# Serine protease inhibitor 88Ea (Spn88Ea) in Drosophila melanogaster

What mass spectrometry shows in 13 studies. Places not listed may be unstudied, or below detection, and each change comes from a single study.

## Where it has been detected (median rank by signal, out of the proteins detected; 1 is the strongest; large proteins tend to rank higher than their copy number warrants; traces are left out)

• prepupa | rank 400 of 6900 (1 study)
• trachea | rank 200 of 700 (1 study)
• head | rank 700 of 4600 (4 studies, 250 to 1900)
• male accessory gland | rank 470 of 1600 (1 study)
• female reproductive tract | rank 540 of 1700 (1 study)
• larva | rank 1300 of 5100 (2 studies, 880 to 1700)
• whole body | rank 1400 of 4900 (2 studies, 840 to 2000)
• preblastoderm embryo extract | rank 1100 of 2500 (1 study)
• testis | rank 3100 of 5700 (1 study)
• S2R+ cells | rank 2900 of 4200 (1 study)

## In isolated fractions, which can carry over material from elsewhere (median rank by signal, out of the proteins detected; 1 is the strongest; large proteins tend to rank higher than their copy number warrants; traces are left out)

• S2 cells, lipid droplets | rank 930 of 4100 (1 study)

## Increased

• POLγ exonuclease-deficient mtDNA mutator vs tamas wild-type control — whole third instar Drosophila melanogaster larvae — 1.8× (n=4)

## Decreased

• heterozygous atg2 mutation vs mtDNA mutator alone — whole third instar Drosophila melanogaster larvae — 1.7× (n=4)
• heterozygous dilp1 mutation vs mtDNA mutator alone — whole third instar Drosophila melanogaster larvae — 1.5× (n=4)